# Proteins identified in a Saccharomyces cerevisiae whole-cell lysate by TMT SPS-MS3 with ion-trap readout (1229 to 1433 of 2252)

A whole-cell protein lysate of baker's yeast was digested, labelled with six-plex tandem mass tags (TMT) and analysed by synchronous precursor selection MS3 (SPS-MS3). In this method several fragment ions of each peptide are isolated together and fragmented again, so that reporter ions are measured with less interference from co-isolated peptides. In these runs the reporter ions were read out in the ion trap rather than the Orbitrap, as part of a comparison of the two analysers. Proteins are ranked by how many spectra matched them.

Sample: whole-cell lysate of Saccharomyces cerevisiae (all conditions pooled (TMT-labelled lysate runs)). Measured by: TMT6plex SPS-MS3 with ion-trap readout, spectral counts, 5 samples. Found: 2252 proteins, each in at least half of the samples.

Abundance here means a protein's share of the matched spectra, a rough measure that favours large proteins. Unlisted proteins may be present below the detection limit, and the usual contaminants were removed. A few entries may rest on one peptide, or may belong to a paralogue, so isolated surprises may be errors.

| Rank | Gene | Description | Amount (ppm) | Detected in |
| --- | --- | --- | --- | --- |
| 1229 | FET3 | Iron transport multicopper oxidase FET3 | 200 | 5/5 |
| 1230 | HTA2/HTA1 | Histone H2A.2 | 200 | 5/5 |
| 1231 | SBH2 | Protein transport protein SBH2 | 200 | 5/5 |
| 1232 | DPH2 | 2-(3-amino-3-carboxypropyl)histidine synthase subunit 2 | 200 | 5/5 |
| 1233 | UBC9 | SUMO-conjugating enzyme UBC9 | 200 | 5/5 |
| 1234 | PDR17 | Phosphatidylinositol transfer protein PDR17 | 200 | 5/5 |
| 1235 | EMC5 | ER membrane protein complex subunit 5 | 200 | 5/5 |
| 1236 | BCP1 | Protein BCP1 | 200 | 5/5 |
| 1237 | LSM7 | LSM complex subunit LSM7 | 200 | 5/5 |
| 1238 | RPA43 | DNA-directed RNA polymerase I subunit RPA43 | 200 | 5/5 |
| 1239 | SNF2 | Transcription regulatory protein SNF2 | 200 | 5/5 |
| 1240 | CDC11 | Cell division control protein 11 | 200 | 5/5 |
| 1241 | DIS3 | Exosome complex exonuclease DIS3 | 200 | 5/5 |
| 1242 | TFA2 | Transcription initiation factor IIE subunit beta | 200 | 5/5 |
| 1243 | SNU13 | 13 kDa ribonucleoprotein-associated protein | 200 | 5/5 |
| 1244 | LSM6 | LSM complex subunit LSM6 | 200 | 5/5 |
| 1245 | TAF10 | SAGA complex/transcription factor TFIID complex subunit TAF10 | 200 | 5/5 |
| 1246 | GEA2 | ARF guanine-nucleotide exchange factor 2 | 200 | 5/5 |
| 1247 | PWP2 | Periodic tryptophan protein 2 | 200 | 5/5 |
| 1248 | MRPL17 | Large ribosomal subunit protein mL46 | 200 | 4/5 |
| 1249 | RMT2 | Protein arginine N-methyltransferase 2 | 200 | 5/5 |
| 1250 | TRM3 | tRNA (guanosine(18)-2'-O)-methyltransferase | 200 | 5/5 |
| 1251 | CNB1 | Calcineurin subunit B | 180 | 5/5 |
| 1252 | ALT1 | Alanine aminotransferase, mitochondrial | 180 | 5/5 |
| 1253 | SRP101 | Signal recognition particle receptor subunit alpha homolog | 180 | 5/5 |
| 1254 | NOP4 | Nucleolar protein 4 | 180 | 4/5 |
| 1255 | HBS1 | Elongation factor 1 alpha-like protein | 180 | 5/5 |
| 1256 | RPL39 | Large ribosomal subunit protein eL39 | 180 | 5/5 |
| 1257 | ERO1 | Endoplasmic oxidoreductin-1 | 180 | 5/5 |
| 1258 | NUP53 | Nucleoporin NUP53 | 180 | 5/5 |
| 1259 | HMG1 | 3-hydroxy-3-methylglutaryl-coenzyme A reductase 1 | 180 | 5/5 |
| 1260 | FSH3 | Family of serine hydrolases 3 | 180 | 5/5 |
| 1261 | PET10 | Protein PET10 | 180 | 5/5 |
| 1262 | PAC10 | Prefoldin subunit 3 | 180 | 5/5 |
| 1263 | CRH1 | Congo red hypersensitive protein 1 | 180 | 5/5 |
| 1264 | DOG2 | 2-deoxyglucose-6-phosphate phosphatase 2 | 180 | 5/5 |
| 1265 | RUB1 | NEDD8-like protein RUB1 | 180 | 5/5 |
| 1266 | GPT2 | Glycerol-3-phosphate O-acyltransferase 2 | 180 | 5/5 |
| 1267 | LSM12 | Protein LSM12 | 180 | 5/5 |
| 1268 | LSB5 | LAS seventeen-binding protein 5 | 180 | 5/5 |
| 1269 | APM3 | AP-3 complex subunit mu | 180 | 5/5 |
| 1270 | TOM71 | Protein TOM71 | 180 | 5/5 |
| 1271 | YML079W | Uncharacterized protein YML079W | 180 | 5/5 |
| 1272 | SFB2 | SED5-binding protein 2 | 180 | 5/5 |
| 1273 | SST2 | Protein SST2 | 180 | 5/5 |
| 1274 | RTF1 | RNA polymerase-associated protein RTF1 | 180 | 5/5 |
| 1275 | ENB1 | Siderophore iron transporter ENB1 | 180 | 5/5 |
| 1276 | ENA5/ENA2 | Sodium/potassium exporting P-type ATPase 5 | 180 | 4/5 |
| 1277 | HEL2 | E3 ubiquitin-protein ligase HEL2 | 180 | 5/5 |
| 1278 | YPT6 | GTP-binding protein YPT6 | 180 | 5/5 |
| 1279 | COQ5 | 2-methoxy-6-polyprenyl-1,4-benzoquinol methylase, mitochondrial | 180 | 5/5 |
| 1280 | APE4 | Aspartyl aminopeptidase 4 | 180 | 5/5 |
| 1281 | TSR1 | Ribosome biogenesis protein TSR1 | 180 | 5/5 |
| 1282 | RPB3 | DNA-directed RNA polymerase II subunit RPB3 | 180 | 5/5 |
| 1283 | GIM5 | Prefoldin subunit 5 | 180 | 5/5 |
| 1284 | NHP10 | Non-histone protein 10 | 180 | 5/5 |
| 1285 | EHD3 | Small ribosomal subunit protein mS47 | 180 | 5/5 |
| 1286 | NPR1 | Nitrogen permease reactivator protein | 180 | 5/5 |
| 1287 | ARC15 | Actin-related protein 2/3 complex subunit 5 | 180 | 5/5 |
| 1288 | GCD1 | Translation initiation factor eIF2B subunit gamma | 180 | 5/5 |
| 1289 | EGD1 | Nascent polypeptide-associated complex subunit beta-1 | 180 | 5/5 |
| 1290 | SEC66 | Translocation protein SEC66 | 180 | 5/5 |
| 1291 | RIB1 | GTP cyclohydrolase-2 | 180 | 5/5 |
| 1292 | ECT1 | Ethanolamine-phosphate cytidylyltransferase | 180 | 5/5 |
| 1293 | DID4 | DOA4-independent degradation protein 4 | 180 | 5/5 |
| 1294 | UTP5 | U3 small nucleolar RNA-associated protein 5 | 180 | 5/5 |
| 1295 | SIT4 | Serine/threonine-protein phosphatase PP1-1 | 180 | 5/5 |
| 1296 | NTF2 | Nuclear transport factor 2 | 180 | 5/5 |
| 1297 | PHO5 | Repressible acid phosphatase | 180 | 5/5 |
| 1298 | ZRT3 | Zinc-regulated transporter 3 | 180 | 5/5 |
| 1299 | GOR1 | Glyoxylate reductase 1 | 180 | 5/5 |
| 1300 | MCA1 | Metacaspase-1 | 180 | 5/5 |
| 1301 | MON2 | Protein MON2 | 180 | 5/5 |
| 1302 | DUG2 | Probable di- and tripeptidase DUG2 | 180 | 5/5 |
| 1303 | DJP1 | DnaJ-like protein 1 | 180 | 5/5 |
| 1304 | MIC60 | MICOS complex subunit MIC60 | 180 | 5/5 |
| 1305 | KRE6 | Beta-glucan synthesis-associated protein KRE6 | 180 | 5/5 |
| 1306 | DIC1 | Mitochondrial dicarboxylate transporter | 180 | 5/5 |
| 1307 | ECM14 | Inactive metallocarboxypeptidase ECM14 | 180 | 5/5 |
| 1308 | ELP4 | Elongator complex protein 4 | 180 | 5/5 |
| 1309 | RSC6 | Chromatin structure-remodeling complex protein RSC6 | 180 | 5/5 |
| 1310 | RRB1 | Ribosome assembly protein RRB1 | 180 | 5/5 |
| 1311 | MET7 | Folylpolyglutamate synthase | 180 | 5/5 |
| 1312 | BNI5 | Bud neck protein 5 | 180 | 5/5 |
| 1313 | INH1 | F(1)-ATPase inhibitor IF(1), mitochondrial | 180 | 5/5 |
| 1314 | NNR2 | ATP-dependent (S)-NAD(P)H-hydrate dehydratase | 180 | 5/5 |
| 1315 | PRE4 | Proteasome subunit beta type-7 | 180 | 4/5 |
| 1316 | RUD3 | GRIP domain-containing protein RUD3 | 180 | 5/5 |
| 1317 | GGA1 | ADP-ribosylation factor-binding protein GGA1 | 180 | 5/5 |
| 1318 | MNN10 | Probable alpha-1,6-mannosyltransferase MNN10 | 180 | 5/5 |
| 1319 | MAK16 | Protein MAK16 | 180 | 5/5 |
| 1320 | MSH6 | DNA mismatch repair protein MSH6 | 180 | 5/5 |
| 1321 | IRC22 | Increased recombination centers protein 22 | 180 | 5/5 |
| 1322 | ARP7 | Actin-related protein 7 | 180 | 5/5 |
| 1323 | DFM1 | DER1-like family member protein 1 | 180 | 5/5 |
| 1324 | IGO2 | mRNA stability protein IGO2 | 180 | 4/5 |
| 1325 | GPA1 | Guanine nucleotide-binding protein alpha-1 subunit | 180 | 5/5 |
| 1326 | MOT1 | TATA-binding protein-associated factor MOT1 | 180 | 5/5 |
| 1327 | ALD2 | Aldehyde dehydrogenase [NAD(P)+] 1 | 180 | 3/5 |
| 1328 | RPS26B | Small ribosomal subunit protein eS26B | 160 | 4/5 |
| 1329 | MRPL3 | Large ribosomal subunit protein mL44 | 160 | 5/5 |
| 1330 | TWF1 | Twinfilin-1 | 160 | 5/5 |
| 1331 | DTD1 | D-aminoacyl-tRNA deacylase | 160 | 5/5 |
| 1332 | SHE3 | SWI5-dependent HO expression protein 3 | 160 | 5/5 |
| 1333 | ABF1 | ARS-binding factor 1 | 160 | 5/5 |
| 1334 | SAS10 | Something about silencing protein 10 | 160 | 4/5 |
| 1335 | CBP6 | Cytochrome B pre-mRNA-processing protein 6 | 160 | 5/5 |
| 1336 | ATP19 | ATP synthase subunit K, mitochondrial | 160 | 5/5 |
| 1337 | AST1 | Protein AST1 | 160 | 5/5 |
| 1338 | DSL1 | Protein transport protein DSL1 | 160 | 5/5 |
| 1339 | KTI12 | Protein KTI12 | 160 | 5/5 |
| 1340 | PAP1 | Poly(A) polymerase | 160 | 5/5 |
| 1341 | GAR1 | H/ACA ribonucleoprotein complex subunit GAR1 | 160 | 5/5 |
| 1342 | VPS74 | Vacuolar protein sorting-associated protein 74 | 160 | 5/5 |
| 1343 | MAM3 | Protein MAM3 | 160 | 5/5 |
| 1344 | HNT1 | Adenosine 5'-monophosphoramidase HNT1 | 160 | 5/5 |
| 1345 | COX12 | Cytochrome c oxidase subunit 12, mitochondrial | 160 | 5/5 |
| 1346 | RPL31B | Large ribosomal subunit protein eL31B | 160 | 5/5 |
| 1347 | UBP1 | Ubiquitin carboxyl-terminal hydrolase 1 | 160 | 5/5 |
| 1348 | HEM12 | Uroporphyrinogen decarboxylase | 160 | 5/5 |
| 1349 | NIP7 | 60S ribosome subunit biogenesis protein NIP7 | 160 | 5/5 |
| 1350 | SDO1 | Ribosome maturation protein SDO1 | 160 | 5/5 |
| 1351 | SCW4 | Probable family 17 glucosidase SCW4 | 160 | 5/5 |
| 1352 | YGK1 | 5'-deoxynucleotidase YGK1 | 160 | 4/5 |
| 1353 | NOP14 | Nucleolar complex protein 14 | 160 | 5/5 |
| 1354 | LEC1 | PX domain-containing protein LEC1 | 160 | 5/5 |
| 1355 | YPD1 | Phosphorelay intermediate protein YPD1 | 160 | 5/5 |
| 1356 | EXP1 | ER export of PMA1 protein 1 | 160 | 4/5 |
| 1357 | TMA22 | Translation machinery-associated protein 22 | 160 | 5/5 |
| 1358 | TSR4 | 20S rRNA accumulation protein 4 | 160 | 5/5 |
| 1359 | UTP15 | U3 small nucleolar RNA-associated protein 15 | 160 | 5/5 |
| 1360 | PPX1 | Polyphosphatase | 160 | 5/5 |
| 1361 | RCF2 | Respiratory supercomplex factor 2, mitochondrial | 160 | 4/5 |
| 1362 | RPL24B | Large ribosomal subunit protein eL24B | 160 | 5/5 |
| 1363 | RIX7 | Ribosome biogenesis ATPase RIX7 | 160 | 5/5 |
| 1364 | NMD3 | 60S ribosomal export protein NMD3 | 160 | 5/5 |
| 1365 | SED5 | Integral membrane protein SED5 | 160 | 4/5 |
| 1366 | FPR2 | Peptidyl-prolyl cis-trans isomerase FPR2 | 160 | 5/5 |
| 1367 | KEL3 | Kelch repeat-containing protein 3 | 160 | 5/5 |
| 1368 | HIS2 | Histidinol-phosphatase | 160 | 5/5 |
| 1369 | YPR098C | Uncharacterized mitochondrial outer membrane protein YPR098C | 160 | 5/5 |
| 1370 | RSC3 | Chromatin structure-remodeling complex protein RSC3 | 160 | 5/5 |
| 1371 | GRE2 | NADPH-dependent methylglyoxal reductase GRE2 | 160 | 5/5 |
| 1372 | ASF1 | Histone chaperone ASF1 | 160 | 5/5 |
| 1373 | SGV1 | Serine/threonine-protein kinase BUR1 | 160 | 5/5 |
| 1374 | MAS1 | Mitochondrial-processing peptidase subunit beta | 160 | 5/5 |
| 1375 | TAF12 | SAGA complex/transcription factor TFIID complex subunit TAF12 | 160 | 5/5 |
| 1376 | AIM21 | Altered inheritance of mitochondria protein 21 | 160 | 5/5 |
| 1377 | ATP17 | ATP synthase subunit f, mitochondrial | 160 | 5/5 |
| 1378 | YPP1 | Cargo-transport protein YPP1 | 160 | 5/5 |
| 1379 | ELF1 | Transcription elongation factor 1 | 160 | 5/5 |
| 1380 | MRN1 | RNA-binding protein MRN1 | 160 | 5/5 |
| 1381 | ERV41 | ER-derived vesicles protein ERV41 | 160 | 5/5 |
| 1382 | PPN1 | Endopolyphosphatase | 160 | 5/5 |
| 1383 | RRP14 | Ribosomal RNA-processing protein 14 | 160 | 5/5 |
| 1384 | ISN1 | IMP-specific 5'-nucleotidase 1 | 160 | 5/5 |
| 1385 | RLP24 | Ribosome biogenesis protein RLP24 | 160 | 5/5 |
| 1386 | YGR111W | Uncharacterized protein YGR111W | 160 | 5/5 |
| 1387 | UTP4 | U3 small nucleolar RNA-associated protein 4 | 160 | 5/5 |
| 1388 | TFG2 | Transcription initiation factor IIF subunit beta | 160 | 5/5 |
| 1389 | REH1 | Cytoplasmic 60S subunit biogenesis factor REH1 | 160 | 5/5 |
| 1390 | EMP24 | Endosomal protein P24B | 160 | 5/5 |
| 1391 | PUP3 | Proteasome subunit beta type-3 | 160 | 5/5 |
| 1392 | PPH21 | Serine/threonine-protein phosphatase PP2A-1 catalytic subunit | 160 | 5/5 |
| 1393 | ACH1 | Acetyl-CoA hydrolase | 160 | 5/5 |
| 1394 | RPF2 | Ribosome biogenesis protein RPF2 | 160 | 5/5 |
| 1395 | YDR061W | Uncharacterized ABC transporter ATP-binding protein YDR061W | 160 | 5/5 |
| 1396 | TRP1 | N-(5'-phosphoribosyl)anthranilate isomerase | 160 | 5/5 |
| 1397 | STV1 | V-type proton ATPase subunit a, Golgi isoform | 160 | 5/5 |
| 1398 | SGN1 | RNA-binding protein SGN1 | 160 | 5/5 |
| 1399 | EFM5 | Protein-lysine N-methyltransferase EFM5 | 160 | 5/5 |
| 1400 | RPS10B/RPS10A | Small ribosomal subunit protein eS10B | 160 | 5/5 |
| 1401 | NUP1 | Nucleoporin NUP1 | 160 | 5/5 |
| 1402 | TPO4 | Polyamine transporter 4 | 160 | 4/5 |
| 1403 | FAT1 | Very long-chain fatty acid transport protein | 160 | 5/5 |
| 1404 | NAT5 | N-alpha-acetyltransferase NAT5 | 160 | 5/5 |
| 1405 | GET2 | Golgi to ER traffic protein 2 | 160 | 5/5 |
| 1406 | RPB10 | DNA-directed RNA polymerases I, II, and III subunit RPABC5 | 160 | 4/5 |
| 1407 | CDC1 | Cell division control protein 1 | 160 | 5/5 |
| 1408 | NOB1 | 20S-pre-rRNA D-site endonuclease NOB1 | 160 | 5/5 |
| 1409 | SPC110 | Spindle pole body component 110 | 160 | 5/5 |
| 1410 | STF1 | F(1)-ATPase inhibitor STF1, mitochondrial | 160 | 5/5 |
| 1411 | YDR391C | Uncharacterized protein YDR391C | 160 | 5/5 |
| 1412 | RSC9 | Chromatin structure-remodeling complex subunit RSC9 | 160 | 5/5 |
| 1413 | YMR074C | Uncharacterized protein YMR074C | 160 | 5/5 |
| 1414 | SEC9 | Protein transport protein SEC9 | 160 | 5/5 |
| 1415 | MIC19 | MICOS complex subunit MIC19 | 160 | 5/5 |
| 1416 | GIR2 | Protein GIR2 | 160 | 5/5 |
| 1417 | NUP49 | Nucleoporin NUP49/NSP49 | 160 | 4/5 |
| 1418 | FTR1 | Plasma membrane iron permease | 160 | 5/5 |
| 1419 | SCO1 | Protein SCO1, mitochondrial | 160 | 5/5 |
| 1420 | RET1 | DNA-directed RNA polymerase III subunit RPC2 | 160 | 5/5 |
| 1421 | ERB1 | Ribosome biogenesis protein ERB1 | 140 | 5/5 |
| 1422 | RRP4 | Exosome complex component RRP4 | 140 | 5/5 |
| 1423 | MSS51 | Protein MSS51, mitochondrial | 140 | 5/5 |
| 1424 | ADI1 | Acireductone dioxygenase | 140 | 5/5 |
| 1425 | RPC10 | DNA-directed RNA polymerases I, II, and III subunit RPABC4 | 140 | 5/5 |
| 1426 | AIM41 | Altered inheritance of mitochondria protein 41, mitochondrial | 140 | 5/5 |
| 1427 | ARL1 | ADP-ribosylation factor-like protein 1 | 140 | 5/5 |
| 1428 | SSH1 | Sec sixty-one protein homolog | 140 | 5/5 |
| 1429 | SDS22 | Protein phosphatase 1 regulatory subunit SDS22 | 140 | 5/5 |
| 1430 | YBR287W | Uncharacterized transporter YBR287W | 140 | 5/5 |
| 1431 | NUP192 | Nucleoporin NUP192 | 140 | 5/5 |
| 1432 | TOM22 | Mitochondrial import receptor subunit TOM22 | 140 | 5/5 |
| 1433 | RDH54 | DNA repair and recombination protein RDH54 | 140 | 5/5 |